Title: B2t Tubulin beta chain in Aedes aegypti

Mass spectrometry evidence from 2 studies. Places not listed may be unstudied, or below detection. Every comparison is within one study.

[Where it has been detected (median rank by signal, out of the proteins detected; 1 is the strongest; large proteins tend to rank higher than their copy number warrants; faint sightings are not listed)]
• testis (Aedes aegypti with Wolbachia pipientis)	#2 of 2400 (1 study)
• embryo (Aedes aegypti with Wolbachia pipientis)	#49 of 1000 (1 study)
• Aag-2 cells (Aedes aegypti with Chikungunya virus)	#650 of 1300 (1 study)
• Aag-2 cells	#820 of 1400 (1 study)